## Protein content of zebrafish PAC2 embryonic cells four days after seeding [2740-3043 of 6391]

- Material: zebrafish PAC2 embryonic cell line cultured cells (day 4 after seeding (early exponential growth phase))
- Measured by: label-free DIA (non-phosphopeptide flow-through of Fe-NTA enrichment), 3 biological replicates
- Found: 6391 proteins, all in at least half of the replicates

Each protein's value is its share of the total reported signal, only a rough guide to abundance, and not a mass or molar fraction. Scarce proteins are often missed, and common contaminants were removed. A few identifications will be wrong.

dnajc2 (DnaJ homolog subfamily C member 2) [Q6NWJ4]: 56 ppm; pias4a (E3 SUMO-protein ligase PIAS4-A) [F1R4C4]: 56 ppm; thap12a (Prkrir protein) [Q803J5]: 56 ppm; si:dkey-40c11.2 (Uncharacterized protein si:dkey-40c11.2 isoform X2) [A0A8M2BCY1]: 56 ppm; sec16a (Protein transport protein sec16) [A0A8M3AJI6]: 56 ppm; atp6v1c1a (V-type proton ATPase subunit C 1-A) [Q7T385]: 56 ppm; pola1 (DNA polymerase) [E7FB68]: 56 ppm; pigt (Phosphatidylinositol glycan anchor biosynthesis, class T) [A0A2R8Q264]: 56 ppm; zgc:110366 (Uncharacterized protein LOC550476 isoform 1) [U3JA33]: 56 ppm; armc1l (Armadillo repeat-containing protein 1) [F1R385]: 56 ppm; ptprk (Receptor-type tyrosine-protein phosphatase kappa) [A0A8M9PHP9]: 56 ppm; isg15 (ISG15 ubiquitin-like modifier) [A2BHB8]: 56 ppm; ythdf2 (YTH domain-containing family protein 2) [E7F1H9]: 56 ppm; cnot11 (CCR4-NOT transcription complex subunit 11) [A4QP78]: 56 ppm; rai14 (Ankycorbin isoform X1) [A0A2R8QEG6]: 56 ppm; A0A8M9PN24: 56 ppm; nasp (Nuclear autoantigenic sperm protein) [F1QNE0]: 55 ppm; abcg2c (Broad substrate specificity ATP-binding cassette transporter ABCG2c isoform X1) [A0A8M2B3F2]: 55 ppm.
uqcc1 (Ubiquinol-cytochrome-c reductase complex assembly factor 1) [Q08CE4]: 55 ppm; vps13c (Intermembrane lipid transfer protein VPS13C isoform X1) [A0A8M9P9K9]: 55 ppm; fhl3b (Four and a half LIM domains 3b) [A0A8M1NDX6]: 55 ppm; snrpd2 (Small nuclear ribonucleoprotein Sm D2) [Q567V5]: 55 ppm; ankhb (Progressive ankylosis protein homolog B) [P58368]: 55 ppm; ptbp2a (Polypyrimidine tract-binding protein 2a) [A0A0R4IZG6]: 55 ppm; noc3l (Nucleolar complex protein 3 homolog) [Q6DRN3]: 55 ppm; atp5mea (ATP synthase F(0) complex subunit e, mitochondrial) [A7YY99]: 55 ppm; aatf (Apoptosis-antagonizing transcription factor) [A0A0R4IHH9]: 55 ppm; wdhd1 (WD repeat and HMG-box DNA-binding protein 1) [A0A0R4J7S6]: 55 ppm; rraga (Ras-related GTP-binding protein) [Q7ZUI2]: 55 ppm; A0A8M6Z8X4: 55 ppm; chtf18 (Chromosome transmission fidelity protein 18 homolog) [F1QF60]: 55 ppm; naprt (Nicotinate phosphoribosyltransferase) [Q6P3H4]: 55 ppm; txna (Thioredoxin) [Q7ZUI4]: 55 ppm; A0A8M9PU63: 55 ppm; mccc1 (Methylcrotonoyl-CoA carboxylase subunit alpha, mitochondrial) [A0A0R4IH35]: 55 ppm; ppil2 (RING-type E3 ubiquitin-protein ligase PPIL2) [Q6IQJ6]: 55 ppm.
tcirg1b (V-type proton ATPase subunit a) [Q7ZVM7]: 55 ppm; scaf4b (SR-related CTD-associated factor 4b) [R4GE22]: 55 ppm; creb1a (Creb1 protein) [Q803K8]: 55 ppm; mrpl19 (Large ribosomal subunit protein bL19m) [Q6DC47]: 55 ppm; myadmb (Myeloid-associated differentiation marker homolog) [X1WCE8]: 55 ppm; dtd2 (D-aminoacyl-tRNA deacylase 2) [Q68EL2]: 55 ppm; alg11 (GDP-Man:Man(3)GlcNAc(2)-PP-Dol alpha-1,2-mannosyltransferase) [Q7ZW24]: 55 ppm; trappc11 (Trafficking protein particle complex subunit 11) [Q1RLX4]: 55 ppm; arpc5b (Actin-related protein 2/3 complex subunit 5) [Q7ZWH4]: 55 ppm; fam114a2 (Family with sequence similarity 114 member A2) [A0A8M6YX33]: 55 ppm; A0A8M9P595: 55 ppm; tenm3 (Teneurin-3) [Q9W7R4]: 55 ppm; mpc2b (Mitochondrial pyruvate carrier) [Q7ZUJ3]: 55 ppm; si:ch211-197h24.6 (Si:ch211-197h24.6) [E9QIZ1]: 55 ppm; ube4a (Ubiquitin conjugation factor E4 A) [A0A8M1RFE5]: 55 ppm; nup35 (Nucleoporin NUP35) [Q6P6X9]: 55 ppm; mcm3ap (Germinal-center associated nuclear protein) [F1Q712]: 55 ppm; gnao1a (Guanine nucleotide-binding protein G(o) subunit alpha) [Q6PBP1]: 55 ppm.
rprd2a (Regulation of nuclear pre-mRNA domain-containing protein 2) [Q6PGU3]: 54 ppm; pigs (Phosphatidylinositol glycan anchor biosynthesis, class S) [I3ISB5]: 54 ppm; erlin2 (Erlin-2) [A3QK16]: 54 ppm; atox1 (Copper transport protein ATOX1) [E7FEZ9]: 54 ppm; itgb5 (Integrin beta) [Q1MSX8]: 54 ppm; ext1b (Exostosin-1b) [Q5IGR7]: 54 ppm; adamts15a (A disintegrin and metalloproteinase with thrombospondin motifs 15a) [A2BIA3]: 54 ppm; sugt1 (Protein SGT1 homolog) [Q5U3E4]: 54 ppm; lrwd1 (Leucine-rich repeat and WD repeat-containing protein 1) [B0R160]: 54 ppm; elovl2 (Elongation of very long chain fatty acids protein 2) [A3KP14]: 54 ppm; samhd1 (Deoxynucleoside triphosphate triphosphohydrolase SAMHD1) [A0A8M3AMJ3]: 54 ppm; chp1 (Calcineurin B homologous protein 1) [Q7T2F7]: 54 ppm; tbc1d23 (TBC1 domain family member 23) [Q7SXV1]: 54 ppm; bcl10 (B-cell lymphoma/leukemia 10) [E7F8A6]: 54 ppm; kpna5 (Importin subunit alpha-6) [Q503E9]: 54 ppm; ldb1a (LIM domain-binding protein 1-A) [O73715]: 54 ppm; fam171a2a (Family with sequence similarity 171 member A2a) [E7F078]: 54 ppm; marveld1 (MARVEL domain-containing protein 1) [Q5BLB7]: 54 ppm.
pitpnb (Phosphatidylinositol transfer protein beta isoform) [F1QRW4]: 54 ppm; itgav (Integrin alpha V) [Q3LTM3]: 54 ppm; asap2b (Arf-GAP with SH3 domain, ANK repeat and PH domain-containing protein 2b) [A1L1T9]: 54 ppm; ccdc47 (PAT complex subunit CCDC47) [Q66I12]: 54 ppm; gps1 (COP9 signalosome complex subunit 1) [A0A8M9Q1J0]: 54 ppm; pdxdc1 (Pyridoxal-dependent decarboxylase domain-containing protein 1) [A0A8M3AQS9]: 54 ppm; ctnnb2 (Beta-catenin 2) [Q8JID2]: 54 ppm; endog (Endonuclease) [Q503Y0]: 54 ppm; eed (Polycomb protein eed) [Q566T0]: 54 ppm; pafah1b3 (Platelet-activating factor acetylhydrolase IB subunit alpha1) [Q7ZTU4]: 54 ppm; anln (Anillin) [A0A286Y917]: 54 ppm; mak16 (Protein MAK16 homolog) [Q6NYD4]: 54 ppm; apobec2b (mRNA(cytosine(6666)) deaminase) [D2D565]: 54 ppm; si:dkeyp-69e1.8 (Si:dkeyp-69e1.8) [A0A8M2BB16]: 54 ppm; ctbp1 (C-terminal-binding protein 1) [Q1RLQ4]: 54 ppm; rac2 (small monomeric GTPase) [Q6IQN5]: 54 ppm; fb82d02 (Uncharacterized protein LOC548348 isoform 1) [A0A8M2BEC0]: 54 ppm; wwc3 (Protein WWC3 isoform X2) [A0A8M2BD65]: 54 ppm.
ro60 (Zgc:123046) [Q32PV8]: 54 ppm; rnps1 (RNA-binding protein with serine-rich domain 1) [Q6PG31]: 54 ppm; sart1 (Spliceosome-associated factor 1, recruiter of U4/U6.U5 tri-snRNP) [Q6DG11]: 54 ppm; capn1b (Calpain-1 catalytic subunit) [A0A8M2BLC4]: 54 ppm; rab9b (small monomeric GTPase) [A0A8M3BF01]: 54 ppm; galt (Galactose-1-phosphate uridylyltransferase) [E9QE09]: 53 ppm; aar2 (Protein AAR2 homolog) [F1R8D9]: 53 ppm; casp8 (Caspase-8) [Q66I19]: 53 ppm; A0A8M1RMS5: 53 ppm; lrba (Neurobeachin) [A0A8M1RJV8]: 53 ppm; A0A8M3AWF9: 53 ppm; sec23b (Protein transport protein SEC23) [Q7ZVV7]: 53 ppm; zgc:101540 (long-chain-fatty-acid--CoA ligase) [Q5PRD9]: 53 ppm; dhrs13b.2 (Uncharacterized protein LOC559844) [A4JYP0]: 53 ppm; sfxn4 (Sideroflexin-4) [A8E7G5]: 53 ppm; nr3c1 (Glucocorticoid receptor) [Q1XHK0]: 53 ppm; cds1 (Phosphatidate cytidylyltransferase) [A0A8M1Q7N6]: 53 ppm; si:rp71-36a1.2 (Si:rp71-36a1.2) [A0A0R4IDF5]: 53 ppm.
A0A8M9Q0W5: 53 ppm; tomm40l (Mitochondrial import receptor subunit TOM40B) [Q6NWH3]: 53 ppm; fuca1.1 (Alpha-L-fucosidase) [Q7ZW80]: 53 ppm; bcap31 (Endoplasmic reticulum transmembrane protein) [Q7ZUJ4]: 53 ppm; dlc1 (Rho GTPase-activating protein 7) [E7FBY0]: 53 ppm; serpinb1l1 (Leukocyte elastase inhibitor) [F1R9A9]: 53 ppm; A0A8M2B6L5: 53 ppm; A0A8M3AY58: 53 ppm; sf3a2 (Splicing factor 3A subunit 2) [Q7ZVD4]: 53 ppm; ero1b (ERO1-like protein beta isoform X1) [A0A8M2BK75]: 53 ppm; pdk3a (Protein-serine/threonine kinase) [A0A2R8QMA3]: 53 ppm; cept1b (Choline/ethanolaminephosphotransferase 1) [A0A8M9PRW3]: 53 ppm; ddx56 (Probable ATP-dependent RNA helicase DDX56) [Q6DRE7]: 53 ppm; tfcp2 (Alpha-globin transcription factor CP2 isoform X3) [A0A8M1Q1I0]: 53 ppm; dusp22b (Dual specificity protein phosphatase 22-B) [Q566R7]: 53 ppm; rasa2 (Ras GTPase-activating protein 2 isoform X1) [A0A8M6Z2T9]: 53 ppm; nfya (Nuclear transcription factor Y subunit) [A0A8M2BKP2]: 53 ppm; tap2t (Antigen peptide transporter 2) [E7F2I0]: 53 ppm.
tpd52l2a (Tpd52 like 2a isoform 4) [A0A2R8QN88]: 53 ppm; sf1 (Branchpoint-bridging protein) [A0A0R4IBT0]: 53 ppm; si:dkey-178e17.1 (Si:dkey-178e17.1) [A0A2R8QTN3]: 53 ppm; exosc8 (Exosome complex component RRP43) [Q6DRN4]: 53 ppm; pex5 (Peroxisomal targeting signal 1 receptor) [Q7ZUZ1]: 52 ppm; mrps33 (Small ribosomal subunit protein mS33) [Q6L5P4]: 52 ppm; dcps (m7GpppX diphosphatase) [A0A8M1PGD6]: 52 ppm; ctdsplb (protein-serine/threonine phosphatase) [A0A8M2BAS3]: 52 ppm; rbm26 (RNA-binding motif protein 26) [A0A0R4IYE4]: 52 ppm; mrps18b (Small ribosomal subunit protein mS40) [Q566S7]: 52 ppm; jmjd6 (Bifunctional arginine demethylase and lysyl-hydroxylase JMJD6) [Q6PFM0]: 52 ppm; nsd2 (Histone-lysine N-methyltransferase NSD2) [B8JIA4]: 52 ppm; ndufa12 (NADH dehydrogenase [ubiquinone] 1 alpha subcomplex subunit 12) [Q498W6]: 52 ppm; clint1a (Clathrin interactor 1a) [Q6DRL7]: 52 ppm; gli2a (Zinc finger protein GLI2a) [Q9YGS4]: 52 ppm; ankrd44 (Serine/threonine-protein phosphatase 6 regulatory ankyrin repeat subunit B isoform X2) [A0A8M2BF82]: 52 ppm; Prorsd1 (Prolyl-tRNA synthetase associated domain-containing protein 1) [Q6PFS2]: 52 ppm; fxr1 (RNA-binding protein FXR1) [F1QLR3]: 52 ppm.
dimt1l (rRNA adenine N(6)-methyltransferase) [F1QJ20]: 52 ppm; trmt2a (tRNA (uracil(54)-C(5))-methyltransferase) [Q7ZVY1]: 52 ppm; med24 (Mediator of RNA polymerase II transcription subunit 24) [Q2PW47]: 52 ppm; qsox2 (Sulfhydryl oxidase) [F1QJL3]: 52 ppm; exd2 (Exonuclease 3'-5' domain-containing protein 2) [A0A8M2BH75]: 52 ppm; ddx31 (ATP-dependent RNA helicase) [A2BFD2]: 52 ppm; foxk1 (Forkhead box K1) [Q7SYM1]: 52 ppm; mhc1uba (Major histocompatibility complex class I UBA precursor) [Q31365]: 52 ppm; hacl1 (2-hydroxyacyl-CoA lyase 1) [Q6NYI5]: 52 ppm; babam2 (BRISC and BRCA1-A complex member 2) [Q568D5]: 52 ppm; top1a (DNA topoisomerase I) [Q1ED17]: 52 ppm; foxo1a (Forkhead box protein O1-A) [A3RK74]: 52 ppm; wdr77 (Methylosome protein WDR77) [Q7SZR9]: 52 ppm; commd5 (COMM domain-containing protein 5) [Q6DC11]: 52 ppm; poglut2 (Protein O-glucosyltransferase 2) [Q7ZVE6]: 52 ppm; s100v2 (S100 calcium binding protein V2) [A3KNW4]: 52 ppm; atm (non-specific serine/threonine protein kinase) [F1QJB6]: 52 ppm; gsk3ab ([tau protein] kinase) [Q9YH61]: 52 ppm.
psmf1 (Proteasome inhibitor PI31 subunit) [A0A0R4II16]: 52 ppm; nrf1 (Nuclear respiratory factor 1) [Q90X44]: 51 ppm; mindy3 (Ubiquitin carboxyl-terminal hydrolase MINDY-3) [A0AUR5]: 51 ppm; elp6 (Elongator complex protein 6) [Q0P424]: 51 ppm; sod2 (Superoxide dismutase) [Q6P980]: 51 ppm; rbm12 (RNA binding motif protein 12) [Q6XLI5]: 51 ppm; rtraf (RNA transcription, translation and transport factor protein) [Q7ZUH1]: 51 ppm; cds2 (Phosphatidate cytidylyltransferase) [Q7SXP9]: 51 ppm; lipf (Lipase) [Q7ZTR9]: 51 ppm; tmem65 (Transmembrane protein 65) [B3DHU2]: 51 ppm; bysl (Bystin) [Q7T3F8]: 51 ppm; llgl1 (Lethal(2) giant larvae protein homolog 1 isoform X1) [A0A8M2BBF6]: 51 ppm; adar (Adenosine deaminase RNA-specific) [A0A8M1P8J0]: 51 ppm; tiprl (TIP41-like protein) [F1QRY4]: 51 ppm; strn (Striatin) [A0A8M9QD79]: 51 ppm; igf2bp2b (Insulin-like growth factor 2 mRNA-binding protein 2b) [A0A0R4IVY2]: 51 ppm; si:ch211-105d11.2 (Uncharacterized protein C18orf19 homolog A) [Q1MTD4]: 51 ppm; A0A8M9QKC3: 51 ppm.
si:ch211-122f10.4 (Carboxypeptidase) [F1QYP6]: 51 ppm; abhd14a (Protein ABHD14A) [Q1LV46]: 51 ppm; prmt6 (Protein arginine N-methyltransferase 6) [Q6NWG4]: 51 ppm; cbx5 (Cbx5 protein) [A1L223]: 51 ppm; A0A8M9PNG0: 51 ppm; fus (RNA-binding protein FUS) [F1R0M4]: 51 ppm; rbm8a (RNA-binding protein 8A) [Q5D018]: 51 ppm; crlf3 (Cytokine receptor-like factor 3) [Q568M3]: 51 ppm; slc12a9 (Solute carrier family 12 member 9) [A2BFP5]: 51 ppm; lamp2 (Lysosomal membrane glycoprotein 2) [Q5BKX3]: 51 ppm; casp10 (Caspase 10, apoptosis-related cysteine peptidase) [E7EXV8]: 51 ppm; fam177a1 (Im:7162964 protein) [A7MBV3]: 51 ppm; pawr (PRKC apoptosis WT1 regulator protein) [Q5XJ95]: 51 ppm; kdm1a (Lysine-specific histone demethylase) [A0A0P0UQI8]: 51 ppm; ppp4r3b (Serine/threonine-protein phosphatase 4 regulatory subunit 3) [Q6P100]: 51 ppm; poglut3 (Protein O-glucosyltransferase 3) [A5PLC1]: 51 ppm; prrc2c (Proline-rich coiled-coil 2C) [A0A286YBN1]: 51 ppm; faah2a (Fatty-acid amide hydrolase 2-A) [Q6DH69]: 51 ppm.
ccl44 (Chemokine (C-C motif) ligand 44) [A9ZPF3]: 51 ppm; pnn (Pinin) [F1QT45]: 51 ppm; cul5a (Cullin-5) [F1REN0]: 51 ppm; A0A8M3AJL2: 51 ppm; ipo11 (Importin-11) [A0A286Y8U4]: 51 ppm; lrrc40 (Leucine-rich repeat-containing protein 40) [Q7SXW3]: 51 ppm; riox1 (Ribosomal oxygenase 1) [A3KP59]: 51 ppm; lage3 (L antigen family member 3) [A0A2R8QB65]: 51 ppm; dhx30 (ATP-dependent RNA helicase DHX30) [A0A8M2BIG4]: 51 ppm; stat6 (Signal transducer and activator of transcription) [B3DGV1]: 50 ppm; nelfcd (Negative elongation factor C/D) [Q7ZVZ0]: 50 ppm; scfd2 (Sec1 family domain containing 2) [Q5BLD9]: 50 ppm; pno1 (RNA-binding protein PNO1) [Q6VEU3]: 50 ppm; ptpn11b (Tyrosine-protein phosphatase non-receptor type) [Q7SY37]: 50 ppm; scp2a (Sterol carrier protein 2) [Q6P4V5]: 50 ppm; chek2 (Serine/threonine-protein kinase Chk2 isoform X1) [A0A8M2BC68]: 50 ppm; ube2e2 (E2 ubiquitin-conjugating enzyme) [Q6DG68]: 50 ppm; gigyf2 (GRB10-interacting GYF protein 2) [Q4KME6]: 50 ppm.
dars2 (Aspartate--tRNA ligase, mitochondrial) [E9QFP3]: 50 ppm; ssrp1b (FACT complex subunit SSRP1) [F6NLJ7]: 50 ppm; cdc37 (Hsp90 co-chaperone Cdc37) [Q7ZV56]: 50 ppm; mrpl39 (Large ribosomal subunit protein mL39) [Q7T3F9]: 50 ppm; mapkapk3 (non-specific serine/threonine protein kinase) [A1A5X1]: 50 ppm; si:ch211-107o10.3 (Si:ch211-107o10.3) [F1QCW3]: 50 ppm; gsk3ba (Glycogen synthase kinase-3 beta) [A0A8M3AVR7]: 50 ppm; prmt3 (Protein arginine N-methyltransferase 3) [A0A2R8QI13]: 50 ppm; psmc1a (26S proteasome regulatory subunit 4) [Q7ZWD1]: 50 ppm; ppt2b (palmitoyl-CoA hydrolase) [A3KPZ6]: 50 ppm; phf5a (MCG1346-like protein) [Q6YMR2]: 50 ppm; syap1 (Synapse-associated protein 1) [Q7ZV98]: 50 ppm; phkg2 (phosphorylase kinase) [Q7ZYW8]: 50 ppm; ncalda (Neurocalcin-delta A) [A9JTH1]: 50 ppm; gpt2 (alanine transaminase) [A0A8M1NDP9]: 50 ppm; upp1 (Uridine phosphorylase) [A0A8M2B4A4]: 50 ppm; nxf1b (Nuclear RNA export factor 1) [F1Q7H6]: 50 ppm; usp48 (Ubiquitin carboxyl-terminal hydrolase 48) [A0A0R4IB93]: 50 ppm.
fech (Ferrochelatase) [A0A8M9PIE9]: 50 ppm; mrpl18 (Large ribosomal subunit protein uL18m) [E9QDQ8]: 50 ppm; mki67 (Marker of proliferation Ki-67) [A0A8M1NZY3]: 50 ppm; lancl1 (Glutathione S-transferase LANCL1) [Q90ZL2]: 50 ppm; tnpo3 (Transportin-3) [Q7ZW13]: 50 ppm; glyr1 (Cytokine-like nuclear factor N-PAC) [A0A8M2BBK6]: 50 ppm; sdf2 (Stromal cell-derived factor 2) [Q7SXI7]: 50 ppm; mrpl2 (Large ribosomal subunit protein uL2m) [A0A8M1P304]: 50 ppm; sun1b (SUN domain-containing protein 1) [E7EZV6]: 50 ppm; ppp1r7 (Protein phosphatase 1 regulatory subunit 7) [Q32PL1]: 50 ppm; asf1bb (Histone chaperone asf1b-B) [Q6NY34]: 50 ppm; jak1 (Tyrosine-protein kinase JAK1) [O12990]: 50 ppm; ddx46 (Probable ATP-dependent RNA helicase DDX46) [Q4TVV3]: 50 ppm; trnau1apl (tRNA selenocysteine 1-associated protein 1-like) [Q4KM14]: 50 ppm; ppa2 (inorganic diphosphatase) [A0A0R4IRJ2]: 50 ppm; eif5a2 (Eukaryotic translation initiation factor 5A) [Q7ZUP4]: 50 ppm; otc (ornithine carbamoyltransferase) [E9QHD9]: 50 ppm; ano5a (Anoctamin) [A0A8M9PHI6]: 50 ppm.
A0A8M6YTY8: 50 ppm; rock2a (Rho-associated protein kinase) [Q90Y37]: 50 ppm; prim1 (DNA primase) [Q7ZUR8]: 50 ppm; ptges2 (Prostaglandin E synthase 2) [Q7ZUC7]: 50 ppm; maptb (Microtubule-associated protein) [A0A8M1RK05]: 50 ppm; bcl7bb (B-cell CLL/lymphoma 7 protein family member B-B) [A2BIL8]: 50 ppm; ska2 (Protein FAM33A) [A0A2R8QLG0]: 49 ppm; atp1b2a (Sodium/potassium-transporting ATPase subunit beta) [A0A8M9PKU7]: 49 ppm; ddx54 (ATP-dependent RNA helicase DDX54) [Q8JGR2]: 49 ppm; vps41 (Vacuolar protein sorting-associated protein 41 homolog) [E7F590]: 49 ppm; tead3b (TEA domain family member 3 b isoform X2) [A0A8M2BDI0]: 49 ppm; vps16 (Vacuolar protein sorting-associated protein 16 homolog) [A5D6T0]: 49 ppm; pfdn2 (Prefoldin subunit 2) [Q1JPY6]: 49 ppm; wfdc2 (Perlwapin isoform X1) [E7F3G3]: 49 ppm; A0A8M9PNQ1: 49 ppm; rab18a (small monomeric GTPase) [Q6P129]: 49 ppm; elac1 (ElaC homolog 1 (E. coli)) [Q6DBV0]: 49 ppm; brat1 (Integrator complex assembly factor BRAT1) [Q1RLU1]: 49 ppm.
A0A8M9PLE1: 49 ppm; prodha (Proline dehydrogenase) [A0A8M1RHY4]: 49 ppm; lta4h (Leukotriene A(4) hydrolase) [Q6NUX4]: 49 ppm; ap3s1 (AP-3 complex subunit sigma-1) [Q5XJJ8]: 49 ppm; vps11 (Vacuolar protein sorting-associated protein 11 homolog) [Q4G0A0]: 49 ppm; si:dkey-224e22.2 (Beta-galactosidase) [A0A8M3AJT8]: 49 ppm; cpox (Oxygen-dependent coproporphyrinogen-III oxidase, mitochondrial) [Q05AK3]: 49 ppm; foxred1 (FAD-dependent oxidoreductase domain-containing protein 1) [A8WG78]: 49 ppm; cdk5 (Cell division protein kinase 5) [Q9DE44]: 49 ppm; rab35a (Ras-related protein Rab-35) [A0A0G2L264]: 49 ppm; mterf3 (Transcription termination factor 3, mitochondrial) [Q6DHJ7]: 49 ppm; stk24b (Serine/threonine-protein kinase 24) [A0A0R4IN78]: 49 ppm; micall2b (MICAL-like protein 1) [F1QAZ3]: 49 ppm; tmsb4x (Thymosin beta) [Q45QT2]: 49 ppm; rcl1 (RNA 3'-terminal phosphate cyclase-like protein) [Q6DRI3]: 49 ppm; A0A8M9Q6R5: 49 ppm; tra2a (Transformer-2 protein homolog alpha) [A0A8M2BHB0]: 49 ppm; mzt2b (Mitotic spindle organizing protein 2B) [A0A2R8PWK7]: 49 ppm.
nat8 (Probable N-acetyltransferase camello) [A0A8M1PSN6]: 49 ppm; DKEY-226M8.1 (Zgc:103692) [Q5XJ46]: 49 ppm; abat (4-aminobutyrate aminotransferase, mitochondrial) [I3IRW7]: 49 ppm; mrps11 (Small ribosomal subunit protein uS11m) [Q5VSI2]: 49 ppm; serpine2 (Glia-derived nexin precursor) [Q7ZVL5]: 49 ppm; mrps7 (Small ribosomal subunit protein uS7m) [Q498Z6]: 49 ppm; napsa (Napsin-A precursor) [Q6PGT7]: 49 ppm; si:ch211-183d21.1 (Si:ch211-183d21.1) [E9QDR6]: 48 ppm; reps1 (RalBP1-associated Eps domain-containing protein 1 isoform X1) [A0A8M2B7S1]: 48 ppm; A0A8M9PIJ0: 48 ppm; mpi (Mannose-6-phosphate isomerase) [Q3ZB95]: 48 ppm; commd6 (COMM domain-containing protein 6) [E9QCG0]: 48 ppm; herpud1 (Homocysteine-inducible, endoplasmic reticulum stress-inducible, ubiquitin-like domain member 1) [A0A286YAA4]: 48 ppm; nucks1a (Nuclear casein kinase and cyclin-dependent kinase substrate 1) [Q66I37]: 48 ppm; znf346 (Zinc finger protein 346) [A2RV29]: 48 ppm; prpf38a (Pre-mRNA-splicing factor 38A) [Q6DHU4]: 48 ppm.